**rps-3A – Small ribosomal subunit protein eS1, Caenorhabditis elegans [P48154]**

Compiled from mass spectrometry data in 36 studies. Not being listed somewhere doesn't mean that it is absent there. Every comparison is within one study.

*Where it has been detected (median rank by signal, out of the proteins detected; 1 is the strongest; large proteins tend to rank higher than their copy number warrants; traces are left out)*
gravid adult [no. 7 of 3400 (1 study)]
gonad [no. 13 of 2500 (1 study)]
whole animal [no. 27 of 4300 (5 studies, 21 to 160)]
L4 larva [no. 28 of 3800 (2 studies, 26 to 31)]
embryo [no. 23 of 1900 (1 study)]
whole body [no. 38 of 4900 (10 studies, middle half 22 to 78)]
adult worm [no. 27 of 2100 (1 study)]
intestine [no. 30 of 2100 (1 study)]
germline [no. 18 of 720 (1 study)]
larva [no. 41 of 3300 (1 study)]
whole organism [no. 45 of 3800 (7 studies, 18 to 360)]
young adult [no. 57 of 3000 (4 studies, 54 to 60)]
whole worm [no. 64 of 1400 (1 study)]
dauer larva [no. 170 of 3100 (1 study)]

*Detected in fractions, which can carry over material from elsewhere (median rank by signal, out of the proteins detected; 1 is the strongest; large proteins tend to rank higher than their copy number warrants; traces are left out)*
whole animal, polysomes [no. 12 of 2900 (1 study)]
whole animal, insoluble fraction [no. 18 of 3900 (1 study)]
L4 larva, mitochondria [no. 24 of 5900 (1 study)]
whole-animal lysate, insoluble fraction [no. 67 of 2700 (1 study)]
whole-animal lysate, soluble fraction [no. 89 of 4000 (1 study)]
larva, soluble fraction [no. 130 of 790 (1 study)]

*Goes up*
whole daf-2(e1370) mutant Caenorhabditis elegans larvae; L3 larvae (exiting dauer) vs dauer larvae: 4.4× (n=3)
insoluble fraction of lysate from non-synchronized hsp-17 deletion Caenorhabditis elegans heated at 37 °C; added Hsp16.2 vs no added chaperone: 2.8× (n=4)

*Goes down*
single whole adult Caenorhabditis elegans worms; adult day 10 vs adult day 1: 3.1× (n=10)
single whole adult Caenorhabditis elegans worms; adult day 5 vs adult day 1: 3× (n=11)
insoluble protein aggregates from Caenorhabditis elegans; day 6 vs day 0, wild type: 1.9× (n=3)
whole adult C. elegans worms; day 5 vs day 1 of adulthood, wild type: 2.3× (n=4)
whole adult C. elegans worms; day 15 vs day 1 of adulthood, wild type: 2.8× (n=4)
whole adult C. elegans worms; daf-2(e1370) vs wild type, both at day 15 of adulthood: 2× (n=4)
whole adult Caenorhabditis elegans worms fed E. coli HT115; tif-1A RNAi vs control RNAi at adult day 12: 1.7× (n=5)
whole adult Caenorhabditis elegans worms fed E. coli HT115; adult day 12 vs adult day 2, both control RNAi: 2× (n=5)

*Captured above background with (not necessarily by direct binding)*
anti-GFP pull-downs from RNase-treated embryo extracts of C. elegans expressing SUT-1::GFP; SUT-1::GFP pull-down vs control beads, RNase-treated extract: 7.9× (n=3)